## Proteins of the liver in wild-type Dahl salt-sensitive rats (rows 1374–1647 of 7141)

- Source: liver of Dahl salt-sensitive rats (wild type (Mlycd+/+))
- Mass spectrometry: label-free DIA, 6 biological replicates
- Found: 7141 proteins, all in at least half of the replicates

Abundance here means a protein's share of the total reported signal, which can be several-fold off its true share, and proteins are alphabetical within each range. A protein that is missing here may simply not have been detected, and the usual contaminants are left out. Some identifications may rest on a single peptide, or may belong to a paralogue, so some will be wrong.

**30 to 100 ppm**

| gene | protein id | protein name |
| --- | --- | --- |
| A0A0G2K8M3 | A0A0G2K8M3 |  |
| A0A8I6A282 | A0A8I6A282 |  |
| A0A8I6A9Y1 | A0A8I6A9Y1 |  |
| Aarsd1 | Q5XI97 | Alanyl-tRNA editing protein Aarsd1 |
| Abca6 | M0R890 | ATP binding cassette subfamily A member 6 |
| Abca8a | D3ZCF8 | ATP-binding cassette, subfamily A (ABC1), member 8a |
| Abcd1 | D3ZHR2 | ATP-binding cassette sub-family D member 1 |
| Abcf1 | Q6MG08 | ATP-binding cassette sub-family F member 1 |
| Acacb | E9PSQ0 | acetyl-CoA carboxylase |
| Acat2 | Q5XI22 | Acetyl-CoA acetyltransferase, cytosolic |
| Acin1 | E9PST5 | Apoptotic chromatin condensation inducer in the nucleus |
| Acsf2 | Q499N5 | Medium-chain acyl-CoA ligase ACSF2, mitochondrial |
| Ada | Q920P6 | Adenosine deaminase |
| Agt | P01015 | Angiotensinogen |
| Akap13 | F1M3G7 | A-kinase anchor protein 13 |
| Akr1c15 | D3ZF77 | Aldo-keto reductase family 1 member C15 |
| Alcam | O35112 | CD166 antigen |
| Aldh1a3 | Q8K4D8 | Retinaldehyde dehydrogenase 3 |
| Anxa2 | Q07936 | Annexin A2 |
| Ap1g1 | A0A8I5Y697 | AP-1 complex subunit gamma |
| Ap1m1 | Q32Q06 | AP-1 complex subunit mu-1 |
| Aqp1 | P29975 | Aquaporin-1 |
| Arhgap1 | A0A0G2JYR5 | Rho GTPase activating protein 1 |
| Arl6ip5 | Q9ES40 | PRA1 family protein 3 |
| Arsb | P50430 | Arylsulfatase B |
| Atad2 | A0A8I5ZNS1 | ATPase family AAA domain-containing protein 2 |
| Atl2 | F1LQ09 | Atlastin GTPase 2 |
| Atp13a1 | G3V7I3 | Endoplasmic reticulum transmembrane helix translocase |
| Atp6v1a | A0A1W2Q641 | V-type proton ATPase catalytic subunit A |
| Atp6v1e1 | Q6PCU2 | V-type proton ATPase subunit E 1 |
| B1H282 | B1H282 |  |
| B2GV97 | B2GV97 |  |
| Bcap31 | A0A0G2JXK2 | B-cell receptor-associated protein |
| Bckdk | Q00972 | Branched-chain alpha-ketoacid dehydrogenase kinase |
| Birc6 | A0A0G2JZ53 | Dual E2 ubiquitin-conjugating enzyme/E3 ubiquitin-protein ligase BIRC6 |
| Bpnt1 | Q9Z1N4 | 3'(2'),5'-bisphosphate nucleotidase 1 |
| C4 | P08649 | Complement C4 |
| Ca1 | B0BNN3 | Carbonic anhydrase 1 |
| Camk1 | Q63450 | Calcium/calmodulin-dependent protein kinase type 1 |
| Capns1 | Q64537 | Calpain small subunit 1 |
| Cast | P27321 | Calpastatin |
| Ccdc22 | P86182 | Coiled-coil domain-containing protein 22 |
| Ccdc51 | Q5PPN7 | Mitochondrial potassium channel |
| Cdh11 | F1MAH6 | Cadherin 11 |
| Ceacam1 | P16573 | Cell adhesion molecule CEACAM1 |
| Cenpv | D4A9A3 | Centromere protein V |
| Ces2e | G3V7J5 | Pyrethroid hydrolase Ces2e |
| Cfh | G3V9R2 | Complement factor H |
| Cisd2 | D4AAE9 | CDGSH iron sulfur domain 2 |
| Clpb | Q9WTT2 | Mitochondrial disaggregase |
| Cnn3 | P37397 | Calponin-3 |
| Cops2 | P61203 | COP9 signalosome complex subunit 2 |
| Coq5 | Q4G064 | 2-methoxy-6-polyprenyl-1,4-benzoquinol methylase, mitochondrial |
| Coq6 | Q68FU7 | Ubiquinone biosynthesis monooxygenase COQ6, mitochondrial |
| Cpne3 | D3ZLA3 | Copine 3 |
| Cpne8 | B5DEX3 | Copine-8 |
| Ctsb | P00787 | Cathepsin B |
| Ctsf | Q499S6 | Cathepsin F |
| Cul2 | A0A8I6G8I6 | Cullin 2 |
| Cyp2d4 | Q64680 | Cytochrome P450 2D4 |
| Cyp2t1 | E9PSZ7 | unspecific monooxygenase |
| Cyp39a1 | D4AE09 | Cytochrome P450, family 39, subfamily a, polypeptide 1 |
| D3ZPW6 | D3ZPW6 |  |
| D3ZZU4 | D3ZZU4 |  |
| Dcaf11 | Q5M9G8 | DDB1- and CUL4-associated factor 11 |
| Ddx19b | A0A8I6GAE6 | RNA helicase |
| Dek | Q6AXS3 | Protein DEK |
| Dera | F1M1H0 | deoxyribose-phosphate aldolase |
| Dguok | D3ZDE4 | Deoxyguanosine kinase |
| Dlg1 | Q62696 | Disks large homolog 1 |
| Dnajb12 | F7F4L4 | DnaJ heat shock protein family (Hsp40) member B12 |
| Dnph1 | O35820 | 5-hydroxymethyl-dUMP N-hydrolase |
| Dpep1 | P31430 | Dipeptidase 1 |
| Dpysl2 | P47942 | Dihydropyrimidinase-related protein 2 |
| Eif2a | D3ZUV3 | Eukaryotic translation initiation factor 2A |
| Eif2s3 | P81795 | Eukaryotic translation initiation factor 2 subunit 3, X-linked |
| Eif3d | Q6AYK8 | Eukaryotic translation initiation factor 3 subunit D |
| Eif3e | Q641X8 | Eukaryotic translation initiation factor 3 subunit E |
| Eif3f | D4AC36 | Eukaryotic translation initiation factor 3 subunit F |
| Eif3h | Q6P9U8 | Eukaryotic translation initiation factor 3 subunit H |
| Eif3i | B0BNA7 | Eukaryotic translation initiation factor 3 subunit I |
| Eif3k | A0A8I5ZX76 | Eukaryotic translation initiation factor 3 subunit K |
| Eif5b | B2GUV7 | Eukaryotic translation initiation factor 5B |
| Eif6 | Q3KRD8 | Eukaryotic translation initiation factor 6 |
| Eml4 | A0A0G2K2Z0 | Echinoderm microtubule-associated protein-like 4 |
| Esyt1 | Q9Z1X1 | Extended synaptotagmin-1 |
| Etfrf1 | D4AD58 | Electron transfer flavoprotein regulatory factor 1 |
| F7FNG5 | F7FNG5 |  |
| Fads6 | D3ZEE9 | Fatty acid desaturase 6 |
| Fam136a | B0BN94 | Protein FAM136A |
| Farp2 | D3ZFK8 | FERM, ARHGEF and pleckstrin domain-containing protein 2 |
| Farsa | Q505J8 | Phenylalanine--tRNA ligase alpha subunit |
| Fech | D3ZBM3 | Ferrochelatase |
| Fermt2 | A0A8I5ZZ14 | FERM domain containing kindlin 2 |
| Fggy | F1LSP9 | FGGY carbohydrate kinase domain-containing protein |
| Fkbp8 | Q3B7U9 | Peptidyl-prolyl cis-trans isomerase FKBP8 |
| Fn3krp | B2RYN1 | protein-ribulosamine 3-kinase |
| Frrs1 | A0A8I6A2I6 | Ferric-chelate reductase 1 |
| Fubp1 | Q32PX7 | Far upstream element-binding protein 1 |
| Fxr2 | A0A8J8YNR6 | FMR1 autosomal homolog 2 |
| G3V7Q7 | G3V7Q7 |  |
| Gale | P18645 | UDP-glucose 4-epimerase |
| Gcat | A0A0G2K2Q2 | Glycine C-acetyltransferase |
| Gchfr | P70552 | GTP cyclohydrolase 1 feedback regulatory protein |
| Gm2a | A0A8I6A5G9 | Ganglioside GM2 activator |
| Gpam | P97564 | Glycerol-3-phosphate acyltransferase 1, mitochondrial |
| Gps1 | P97834 | COP9 signalosome complex subunit 1 |
| Gpt2 | A0A8I6ARL0 | alanine transaminase |
| Grpel1 | P97576 | GrpE protein homolog 1, mitochondrial |
| Gsdmd | A0A096MJ11 | Gasdermin D |
| Gstt1 | Q01579 | Glutathione S-transferase theta-1 |
| Hdac1 | Q4QQW4 | Histone deacetylase 1 |
| Hexa | Q641X3 | Beta-hexosaminidase subunit alpha |
| Hibch | Q5XIE6 | 3-hydroxyisobutyryl-CoA hydrolase, mitochondrial |
| Hmgcs1 | P17425 | Hydroxymethylglutaryl-CoA synthase, cytoplasmic |
| Hnrnph2 | Q6AY09 | Heterogeneous nuclear ribonucleoprotein H2 |
| Hook1 | D3ZB48 | Hook microtubule-tethering protein 1 |
| Hrasl1 | A0A8I6AHV4 | small monomeric GTPase |
| Hrg | Q99PS8 | Histidine-rich glycoprotein |
| Hspa13 | O35162 | Heat shock 70 kDa protein 13 |
| Hspg2 | A0A8I6ASH2 | Basement membrane-specific heparan sulfate proteoglycan core protein |
| Htra2 | B0BNB9 | Serine protease HTRA2, mitochondrial |
| Ier3ip1 | P85007 | Immediate early response 3-interacting protein 1 |
| Ifi47 | E9PU10 | Interferon gamma inducible protein 47 |
| Igh-1a | P20761 | Ig gamma-2B chain C region |
| Inhca | A0A8I6AEF9 | Inhibitor of carbonic anhydrase |
| Irgm | Q6AYC2 | Immunity-related GTPase family M protein |
| Isca2 | D4A4L5 | Iron-sulfur cluster assembly 2 |
| Iscu | B2RZ79 | Iron-sulfur cluster assembly enzyme ISCU |
| Itga1 | P18614 | Integrin alpha-1 |
| Keg1 | Q9Z2Y0 | Glycine N-acyltransferase-like protein Keg1 |
| Kif13b | A0A0G2K8Z9 | Kinesin family member 13B |
| Lgals9 | P97840 | Galectin-9 |
| Lipa | Q64194 | Lysosomal acid lipase/cholesteryl ester hydrolase |
| LOC134480579 | D3ZPN7 | Large ribosomal subunit protein eL21 |
| Lpcat3 | Q5FVN0 | Lysophospholipid acyltransferase 5 |
| Lrpap1 | Q99068 | Alpha-2-macroglobulin receptor-associated protein |
| Lsm3 | D4A7U6 | U6 snRNA-associated Sm-like protein LSm3 |
| Lypla2 | Q9QYL8 | Acyl-protein thioesterase 2 |
| Lyz1 | P00697 | Lysozyme C-1 |
| Magoh | Q27W02 | Protein mago nashi homolog |
| Map1 | P01048 | T-kininogen 1 |
| Matr3 | P43244 | Matrin-3 |
| Memo1 | Q4QQR9 | Protein MEMO1 |
| Mgst3l1 | A0A8I6AQS8 | Glutathione S-transferase 3, mitochondrial |
| Mmp9 | P50282 | Matrix metalloproteinase-9 |
| Mpc2 | P38718 | Mitochondrial pyruvate carrier 2 |
| Mri1 | Q5HZE4 | Methylthioribose-1-phosphate isomerase |
| Mrpl12 | D3ZXF9 | Large ribosomal subunit protein bL12m |
| Msn | O35763 | Moesin |
| Msrb2 | Q4FZX5 | Methionine-R-sulfoxide reductase B2, mitochondrial |
| Mt-cyb | P00159 | Cytochrome b |
| Mvd | Q62967 | Diphosphomevalonate decarboxylase |
| Myl9 | Q64122 | Myosin regulatory light polypeptide 9 |
| Myo1c | Q63355 | Unconventional myosin-Ic |
| Nans | B1WC26 | N-acetylneuraminate-9-phosphate synthase |
| Napa | P54921 | Alpha-soluble NSF attachment protein |
| Naprt | Q6XQN1 | Nicotinate phosphoribosyltransferase |
| Naxd | D4AAT7 | ATP-dependent (S)-NAD(P)H-hydrate dehydratase |
| Ndufa12 | F1LXA0 | NADH dehydrogenase [ubiquinone] 1 alpha subcomplex subunit 12 |
| Nedd8 | Q71UE8 | Ubiquitin-like protein NEDD8 |
| Nfu1 | D3ZA85 | NFU1 iron-sulfur cluster scaffold homolog, mitochondrial |
| Nisch | Q4G017 | Nischarin |
| Nmral1 | P86172 | NmrA-like family domain-containing protein 1 |
| Nono | Q5FVM4 | Non-POU domain-containing octamer-binding protein |
| Nqo2 | Q6AY80 | Ribosyldihydronicotinamide dehydrogenase [quinone] |
| Nsf | Q9QUL6 | Vesicle-fusing ATPase |
| Nxpe4 | Q5XI89 | NXPE family member 4 |
| Olfml1 | Q66H86 | Olfactomedin-like protein 1 |
| Opa1 | Q2TA68 | Dynamin-like GTPase OPA1, mitochondrial |
| Osbp | D4A9D8 | Oxysterol-binding protein |
| Pals2 | B5DFE0 | Protein associated with LIN7 2, MAGUK p55 family member |
| Pck2 | A0A8I6AH39 | phosphoenolpyruvate carboxykinase (GTP) |
| Pdcd5 | D4ADF5 | Programmed cell death protein 5 |
| Pdcd6 | G3V7W1 | Programmed cell death protein 6 |
| Pfkl | P30835 | ATP-dependent 6-phosphofructokinase, liver type |
| Pgm3 | B2RYN0 | Phosphoacetylglucosamine mutase |
| Pgp | D3ZDK7 | Glycerol-3-phosphate phosphatase |
| Picalm | O55012 | Phosphatidylinositol-binding clathrin assembly protein |
| Pitpnb | P53812 | Phosphatidylinositol transfer protein beta isoform |
| Pld3 | Q5FVH2 | 5'-3' exonuclease PLD3 |
| Plin2 | Q5U2U5 | Perilipin |
| Pls1 | A0A0G2QC04 | Plastin 1 |
| Pm20d1 | F1M0Q9 | N-fatty-acyl-amino acid synthase/hydrolase PM20D1 |
| Pmpca | P20069 | Mitochondrial-processing peptidase subunit alpha |
| Pnpla8 | D3ZRC4 | Calcium-independent phospholipase A2-gamma |
| Ppp1ca | P62138 | Serine/threonine-protein phosphatase PP1-alpha catalytic subunit |
| Ppp1r7 | Q5HZV9 | Protein phosphatase 1 regulatory subunit 7 |
| Ppp3ca | P63329 | Protein phosphatase 3 catalytic subunit alpha |
| Prkaa2 | Q09137 | 5'-AMP-activated protein kinase catalytic subunit alpha-2 |
| Psap | P10960 | Prosaposin |
| Psmb8 | P28064 | Proteasome subunit beta type-8 |
| Psmb9 | P28077 | Proteasome subunit beta type-9 |
| Psmc2 | Q63347 | 26S proteasome regulatory subunit 7 |
| Psmd6 | F7FGV7 | 26S proteasome non-ATPase regulatory subunit 6 |
| Psmd9 | Q9WTV5 | 26S proteasome non-ATPase regulatory subunit 9 |
| Psph | Q5M819 | Phosphoserine phosphatase |
| Ptpa | A0A8I5ZPZ9 | Serine/threonine-protein phosphatase 2A activator |
| Ptpn11 | P41499 | Tyrosine-protein phosphatase non-receptor type 11 |
| Pycr3 | Q5PQJ6 | Pyrroline-5-carboxylate reductase 3 |
| Q3V5X8 | Q3V5X8 |  |
| Q4QQS7 | Q4QQS7 |  |
| Q5PQZ9 | Q5PQZ9 |  |
| Q6AXW2 | Q6AXW2 |  |
| Rab1b | P10536 | Ras-related protein Rab-1B |
| Rab9a | Q99P75 | Ras-related protein Rab-9A |
| Rabggta | Q08602 | Geranylgeranyl transferase type-2 subunit alpha |
| Raly | E9PTI6 | RALY heterogeneous nuclear ribonucleoprotein |
| Ranbp1 | A0A8I5ZTU5 | RAN binding protein 1 |
| Rangap1 | A0A8I6AMS6 | RAN GTPase activating protein 1 |
| Rbm47 | Q66H68 | RNA-binding protein 47 |
| Rcc1 | B1H227 | Regulator of chromosome condensation 1 |
| Rnf114 | Q6J2U6 | E3 ubiquitin-protein ligase RNF114 |
| Rps23 | P62268 | Small ribosomal subunit protein uS12 |
| Rraga | Q63486 | Ras-related GTP-binding protein A |
| Rsu1 | D4A8F2 | Ras suppressor protein 1 |
| Rtn4 | Q9JK11 | Reticulon-4 |
| Scd1 | P07308 | Acyl-CoA desaturase 1 |
| Scrn3 | A0A0G2K189 | Secernin 3 |
| Sdf2l1 | D4A9Y0 | Stromal cell-derived factor 2-like 1 |
| Sdhc | Q641Z9 | Succinate dehydrogenase cytochrome b560 subunit, mitochondrial |
| Sec16a | A0A8I5ZTA3 | Protein transport protein sec16 |
| Septin9 | Q9QZR6 | Septin-9 |
| Serpina3k | P05545 | Serine protease inhibitor A3K |
| Serpinc1 | Q5M7T5 | Antithrombin-III |
| Serping1 | Q6P734 | Plasma protease C1 inhibitor |
| Sf3b1 | G3V7T6 | Splicing factor 3B subunit 1 |
| Sf3b3 | E9PT66 | Splicing factor 3B subunit 3 |
| Sgpl1 | Q8CHN6 | Sphingosine-1-phosphate lyase 1 |
| Sh3bgrl2 | A0A0G2K8I0 | SH3 domain-binding glutamic acid-rich-like protein |
| Sh3bgrl3 | B2RZ27 | SH3 domain-binding glutamic acid-rich-like protein 3 |
| Skic8 | Q4V7A0 | Superkiller complex protein 8 |
| Slc26a1 | P45380 | Sulfate anion transporter 1 |
| Slc28a2 | Q62773 | Sodium/nucleoside cotransporter 2 |
| Slc37a4 | A0A0G2JTY3 | Solute carrier family 37 member 4 |
| Snrpepl2 | D4A8M5 | Small nuclear ribonucleoprotein E |
| Snx27 | Q8K4V4 | Sorting nexin-27 |
| Sptbn2 | Q9QWN8 | Spectrin beta chain, non-erythrocytic 2 |
| Sqor | B0BMT9 | Sulfide:quinone oxidoreductase, mitochondrial |
| Src | Q9WUD9 | Proto-oncogene tyrosine-protein kinase Src |
| Sri | A0A8I5Y9M9 | ADAM metallopeptidase domain 22 |
| Srsf2 | Q6PDU1 | Serine/arginine-rich splicing factor 2 |
| Srsf6 | G3V6S8 | Serine/arginine-rich splicing factor 6 |
| Ssb | P38656 | Lupus La protein homolog |
| St6gal1 | P13721 | Beta-galactoside alpha-2,6-sialyltransferase 1 |
| Stard5 | D3ZN38 | StAR-related lipid transfer protein 5 |
| Strap | Q5XIG8 | Serine-threonine kinase receptor-associated protein |
| Sult1c2a | Q9WUW9 | Sulfotransferase 1C2A |
| Sumo1 | Q5I0H3 | Small ubiquitin-related modifier 1 |
| Swap70 | D3ZRE7 | Switching B-cell complex subunit SWAP70 |
| Tdo2 | P21643 | Tryptophan 2,3-dioxygenase |
| Tfam | Q91ZW1 | Transcription factor A, mitochondrial |
| Tgfbi | D4A8G5 | Transforming growth factor-beta-induced protein ig-h3 |
| Them7 | A0A0G2JYZ9 | Thioesterase superfamily member 7 |
| Thnsl2 | Q5M7T9 | Threonine synthase-like 2 |
| Timm8a | Q9WVA1 | Mitochondrial import inner membrane translocase subunit Tim8 A |
| Timm8b | P62078 | Mitochondrial import inner membrane translocase subunit Tim8 B |
| Tjp1 | A0A0G2K2P5 | Tight junction protein ZO-1 |
| Tmem214 | A1L1L2 | Transmembrane protein 214 |
| Tmlhe | Q91ZW6 | Trimethyllysine dioxygenase, mitochondrial |
| Tnpo1 | F1LQP9 | Transportin-1 |
| Tpd52l2 | Q6PCT3 | Tumor protein D54 |
| Trappc8 | F1M9W9 | Trafficking protein particle complex subunit 8 |
| Tsn | E9PT79 | Translin |
| Tuba1c | Q6AYZ1 | Tubulin alpha-1C chain |
| Twf1 | Q5RJR2 | Twinfilin-1 |
| Txndc12 | Q498E0 | Thioredoxin domain-containing protein 12 |
| Ube2m | A0A8I5ZYZ8 | Charged multivesicular body protein 2A |
| Usp9x | A0A0G2K2C7 | ubiquitinyl hydrolase 1 |
| Vps26a | Q6AY86 | Vacuolar protein sorting-associated protein 26A |
| Xpo7 | A0A0G2JWA3 | Exportin 7 |
| Yap1 | Q2EJA0 | Transcriptional coactivator YAP1 |
| Ywhab | P35213 | 14-3-3 protein beta/alpha |
| Ywhaq | P68255 | 14-3-3 protein theta |